## Cerebrospinal fluid proteome of children with spinal muscular atrophy type 1 before nusinersen [1-324 of 649]

Cerebrospinal fluid was collected by lumbar puncture from patients with spinal muscular atrophy type 1, the most severe infantile form, before their first intrathecal dose of nusinersen. Spinal muscular atrophy is caused by loss of the SMN1 gene. Nusinersen is an antisense oligonucleotide that alters splicing of the paralogous SMN2 gene so that it makes more full-length SMN protein.

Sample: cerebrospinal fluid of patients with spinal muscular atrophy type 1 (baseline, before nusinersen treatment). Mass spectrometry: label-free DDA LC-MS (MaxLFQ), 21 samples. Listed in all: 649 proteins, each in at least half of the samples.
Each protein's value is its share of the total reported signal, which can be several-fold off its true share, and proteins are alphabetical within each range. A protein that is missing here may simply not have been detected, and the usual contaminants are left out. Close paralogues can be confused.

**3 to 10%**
* ALB [P02768]
* APOA1 [P02647]
* APOE [P02649]
* PTGDS [P41222]
* SERPINA1 [P01009]
* TTR [P02766]

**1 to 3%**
* AGT [P01019]
* AHSG [P02765]
* C3 [P01024]
* CLU [P10909]
* CST3 [P01034]
* HP [P00738]
* HPX [P02790]
* IGHG1 [P01857]
* IGLC2/IGLC3/IGLC6 [P0DOY2]
* IGLL5/IGLC1 [B9A064]
* ORM1 [P02763]
* SERPINA3 [P01011]
* SERPINF1 [P36955]
* TF [P02787]

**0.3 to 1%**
* A1BG [P04217]
* A2M [P01023]
* APLP1 [P51693]
* APOA2 [P02652]
* APOH [P02749]
* B2M [P61769]
* C4B [P0C0L5]
* CFB [P00751]
* CHGA [P10645]
* CHGB [P05060]
* CLEC3B [P05452]
* CP [P00450]
* DKK3 [Q9UBP4]
* ENPP2 [Q13822]
* FN1 [P02751]
* GC [P02774]
* GSN [P06396]
* IGFBP7 [Q16270]
* IGHA1 [P01876]
* IGHG2 [P01859]
* IGHG3 [P01860]
* IGHV3-72 [A0A0B4J1Y9]
* IGKC [P01834]
* KNG1 [P01042]
* LGALS3BP [Q08380]
* PRNP [P04156]
* PTPRF [P10586]
* SERPINC1 [P01008]
* SERPING1 [P05155]
* SPARCL1 [Q14515]
* VTN [P04004]

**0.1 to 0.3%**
* AFM [P43652]
* APOA4 [P06727]
* APOD [P05090]
* APP [P05067]
* B4GAT1 [O43505]
* C1S [P09871]
* C7 [P10643]
* CD14 [P08571]
* CD59 [P13987]
* CFH [P08603]
* CHL1 [O00533]
* CLSTN1 [O94985]
* CNDP1 [Q96KN2]
* CNTN1 [Q12860]
* COL1A1 [P02452]
* COL6A3 [P12111]
* CTSD [P07339]
* CUL5 [H0YCA0]
* EFEMP1 [Q12805]
* F2 [P00734]
* FAM3C [Q92520]
* FBLN1 [P23142]
* FGA [P02671]
* FGB [P02675]
* FGG [P02679]
* GOLM1 [Q8NBJ4]
* GPR37L1 [O60883]
* HRG [P04196]
* HYDIN [Q4G0P3]
* IGFBP6 [P24592]
* IGKV1-33/IGKV1D-33 [P01594]
* IGKV2-29 [A2NJV5]
* IGKV3-15 [P01624]
* IGKV3-20 [P01619]
* IGKV3D-11/IGKV3-11 [A0A0A0MRZ8]
* IGKV4-1 [P06312]
* IGLV3-21 [P80748]
* ITIH2 [P19823]
* ITIH4 [Q14624]
* KLK6 [Q92876]
* LRG1 [P02750]
* LSAMP [Q13449]
* NCAM1 [P13591]
* NELL2 [Q99435]
* NPTXR [O95502]
* NRCAM [Q92823]
* NTM [Q9P121]
* OGN [P20774]
* ORM2 [P19652]
* PCOLCE [Q15113]
* PENK [P01210]
* PLG [P00747]
* PLTP [P55058]
* SCG2 [P13521]
* SCG3 [Q8WXD2]
* SERPINA6 [P08185]
* SERPIND1 [P05546]
* SERPINF2 [P08697]
* SOD1 [P00441]
* SOD3 [P08294]
* SPARC [P09486]
* SPP1 [P10451]
* UBC [P0CG48]

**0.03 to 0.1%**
* ACTA1/ACTC1/ACTA2/… [P68133]
* ACTB/ACTG1 [P60709]
* ADAM22 [Q9P0K1]
* AGRN [O00468]
* ALCAM [Q13740]
* ALDOA [P04075]
* AMBP [P02760]
* APOC1 [P02654]
* AZGP1 [P25311]
* BCAN [Q96GW7]
* BTD [P43251]
* C1QA [P02745]
* C1QB [P02746]
* C1QC [P02747]
* C1QTNF3 [Q9BXJ4]
* C1R [P00736]
* C4A [P0C0L4]
* C6 [P13671]
* C8A [P07357]
* C8B [P07358]
* C8G [P07360]
* C9 [P02748]
* CACNA2D1 [P54289]
* CADM1 [Q9BY67]
* CADM3 [Q8N126]
* CADM4 [Q8NFZ8]
* CALM3/CALM2/CALM1 [P0DP25]
* CALR [P27797]
* CCDC141 [Q6ZP82]
* CD44 [P16070]
* CDH13 [P55290]
* CDH2 [P19022]
* CFI [P05156]
* CHI3L1 [P36222]
* CNTN2 [Q02246]
* COG5 [Q9UP83]
* COL18A1 [P39060]
* COL1A2 [P08123]
* COL3A1 [P02461]
* COL6A1 [P12109]
* CPE [P16870]
* CRTAC1 [Q9NQ79]
* CSF1R [P07333]
* CTSF [Q9UBX1]
* CUTA [O60888]
* DAG1 [Q14118]
* DCN [P07585]
* EXTL2 [Q9UBQ6]
* F12 [P00748]
* F5 [P12259]
* FBLN5 [Q9UBX5]
* FCGBP [Q9Y6R7]
* FMOD [Q06828]
* FSTL1 [Q12841]
* GM2A [P17900]
* GPX3 [P22352]
* GRIA4 [P48058]
* HSPG2 [P98160]
* IFT46 [Q9NQC8]
* IGFBP2 [P18065]
* IGHG4 [P01861]
* IGHM [P01871]
* IGHV1OR15-1 [A0A075B7D0]
* IGHV3-49 [A0A0A0MS15]
* IGHV3-7 [P01780]
* IGHV3-74/IGHV3-66 [A0A0B4J1X5]
* IGHV4-38-2 [P0DP08]
* IGHV5-10-1 [A0A0J9YXX1]
* IGHV5-51 [A0A0C4DH38]
* IGHV6-1 [A0A0B4J1U7]
* IGKV1-5 [P01602]
* IGKV2-24/IGKV2D-24 [A0A0C4DH68]
* IGKV2-28/IGKV2D-28 [A0A075B6P5]
* IGLC7 [A0M8Q6]
* IGLV1-47/IGLV1-44 [P01700]
* IGLV3-1 [P01715]
* IGLV3-19 [P01714]
* IGLV3-25/IGLV3-27 [P01717]
* IGLV3-9 [A0A075B6K5]
* IGLV4-69 [A0A075B6H9]
* IGLV7-46 [A0A075B6I9]
* IL6ST [P40189]
* ITIH1 [P19827]
* LAMP2 [P13473]
* LDHB [P07195]
* LUM [P51884]
* LY6H [O94772]
* LYZ [P61626]
* MCAM [P43121]
* MFAP4 [P55083]
* MMP2 [P08253]
* NBL1 [P41271]
* NCAN [O14594]
* NEGR1 [Q7Z3B1]
* NPC2 [P61916]
* NPTX1 [Q15818]
* NRXN1 [Q9ULB1]
* NRXN3 [Q9Y4C0]
* OPCML [Q14982]
* PAM [P19021]
* PCSK1N [Q9UHG2]
* PEBP1 [P30086]
* PEBP4 [Q96S96]
* PKM [P14618]
* PRC1 [O43663]
* PRDX2 [P32119]
* PRG4 [Q92954]
* PROS1 [P07225]
* PTPRZ1 [P23471]
* RBP4 [P02753]
* RELN [P78509]
* SAA4 [P35542]
* SERPINA4 [P29622]
* SERPINA7 [P05543]
* SERPINI1 [Q99574]
* SEZ6L [Q9BYH1]
* SIRPA/SIRPB1 [P78324]
* TENM4 [Q6N022]
* TGFBI [Q15582]
* THY1 [P04216]
* TIMP1 [P01033]
* TK2 [O00142]
* TPI1 [P60174]
* VGF [O15240]
* VSTM2A [Q8TAG5]
* VSTM2B [A6NLU5]
* WFIKKN2 [Q8TEU8]

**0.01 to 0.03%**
* AEBP1 [Q8IUX7]
* ALDOC [P09972]
* APLP2 [Q06481]
* ATRN [O75882]
* C16orf89 [Q6UX73]
* C2 [P06681]
* C5 [P01031]
* CA1 [P00915]
* CD163 [Q86VB7]
* CD99 [P14209]
* CD99L2 [Q8TCZ2]
* CFD [P00746]
* CFHR2 [P36980]
* CGREF1 [Q99674]
* CLSTN3 [Q9BQT9]
* CPB2 [Q96IY4]
* CSPG5 [O95196]
* CTBS [Q01459]
* CTSZ [Q9UBR2]
* CUL1 [Q13616]
* ECM1 [Q16610]
* EPHA4 [P54764]
* FUCA2 [Q9BTY2]
* GGH [Q92820]
* GOT1 [P17174]
* HBD [P02042]
* IGHV1-2 [P23083]
* IGHV1-46 [P01743]
* IGHV1-69 [P01742]
* IGKV1-16 [P04430]
* IGKV1-17 [P01599]
* IGLV1-51 [P01701]
* IGLV3-10 [A0A075B6K4]
* IGLV5-39/IGLV5-45 [A0A0G2JS06]
* IGLV6-57 [P01721]
* IGLV8-61 [A0A075B6I0]
* IGSF8 [Q969P0]
* ISLR [O14498]
* ITIH5 [Q86UX2]
* KIAA1549L [Q6ZVL6]
* KLKB1 [P03952]
* LCAT [P04180]
* LMAN2 [Q12907]
* LRRC4B [Q9NT99]
* MAN1A1 [P33908]
* MDH1 [P40925]
* MT3 [P25713]
* NCAM2 [O15394]
* NEO1 [Q92859]
* NID1 [P14543]
* NID2 [Q14112]
* NRXN2 [Q9P2S2]
* NUCB1 [Q02818]
* OMD [Q99983]
* OMG [P23515]
* PGLYRP2 [Q96PD5]
* PI16 [Q6UXB8]
* PIK3IP1 [Q96FE7]
* PLXDC2 [Q6UX71]
* PON1 [P27169]
* PPIA [P62937]
* PPIB [P23284]
* PRCP [P42785]
* PRKCSH [P14314]
* PTPRG [P23470]
* PTPRS [Q13332]
* QPCT [Q16769]
* QSOX1 [O00391]
* RARRES2 [Q99969]
* RNASE4 [P34096]
* RNASET2 [O00584]
* SELENOP [P49908]
* SEMA7A [O75326]
* SERPINA5 [P05154]
* SEZ6 [Q53EL9]
* SEZ6L2 [Q6UXD5]
* TCN2 [P20062]
* TGOLN2 [O43493]
* TIMP2 [P16035]
* TMEM132A [Q24JP5]
* VASN [Q6EMK4]
* VCAN [P13611]
* YWHAE [P62258]

Plasma-derived proteins such as albumin, alpha-1-antitrypsin, apolipoproteins and immunoglobulins dominate the top, alongside the brain-derived prostaglandin D synthase (beta-trace), transthyretin and cystatin C that typify CSF. Neuronal secretory proteins such as secretogranin-1 and chromogranin-A are also high. The 21 samples come from the 19 patients in this group, so some are repeat measurements from the same individuals.